Sus scrofa DCAF6 (DDB1 and CUL4 associated factor 6)

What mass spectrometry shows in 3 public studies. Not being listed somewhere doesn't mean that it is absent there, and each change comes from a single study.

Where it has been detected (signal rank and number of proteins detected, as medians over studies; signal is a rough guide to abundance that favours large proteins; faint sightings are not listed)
skeletal muscle | rank 1500 of 3000 (1 study)
longissimus dorsi muscle | rank 3100 of 5100 (1 study)
pituitary gland | rank 3800 of 6400 (1 study)

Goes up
longissimus dorsi muscle of large-body Lijiang pigs | 6 months vs 0 months old, large-body Lijiang pigs | 1.9× (n=3)
longissimus dorsi muscle of small-body Lijiang pigs | 6 months vs 0 months old, small-body Lijiang pigs | 1.5× (n=3)

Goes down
skeletal muscle (tibialis cranialis) of 3.5-month-old pigs | Duchenne muscular dystrophy model (DMD exon 52 deletion) vs wild type | 1.6× (n=3)